# Oxamic acid

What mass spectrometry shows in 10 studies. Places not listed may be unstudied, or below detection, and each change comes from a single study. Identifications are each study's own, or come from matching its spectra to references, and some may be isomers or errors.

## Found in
blood plasma (Homo sapiens) — 2 studies
latex (Hevea brasiliensis) — 1 study
saliva (Homo sapiens) — 1 study
U2OS cells (Homo sapiens) — 1 study
pupa (Megachile rotundata) — 1 study
juvenile (Metacarcinus magister) — 1 study
heart (Mus musculus) — 1 study
brain (Mus musculus) — 1 study
blood plasma (Mus musculus) — 1 study
feces (microbial community with Canis lupus familiaris) — 1 study